TGGT1_215280 – succinate dehydrogenase in Toxoplasma gondii

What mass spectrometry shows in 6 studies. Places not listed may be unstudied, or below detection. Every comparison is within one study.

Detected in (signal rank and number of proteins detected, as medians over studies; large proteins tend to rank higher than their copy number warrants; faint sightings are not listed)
  cultured cells; rank 560 of 2600 (1 study)
  tachyzoites; rank 770 of 4400 (3 studies, 520 to 1100)

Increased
  1% oxygen vs 21% oxygen, in parasites with wild-type TgPRO [Toxoplasma gondii tachyzoites (RH dKU80 background) complemented with TgPRO, grown in human fibroblasts and isolated]: 1.6x (n=3)
  1% oxygen vs 21% oxygen, in parasites with RNA-binding-deficient TgPRO mutant [Toxoplasma gondii tachyzoites (RH dKU80 background) complemented with TgPRO, grown in human fibroblasts and isolated]: 1.5x (n=3)

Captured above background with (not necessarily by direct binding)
  SDHB-HA pull-down vs QCR2-HA pull-down [anti-HA immunoprecipitations from Toxoplasma gondii tachyzoites]: 37x (n=4)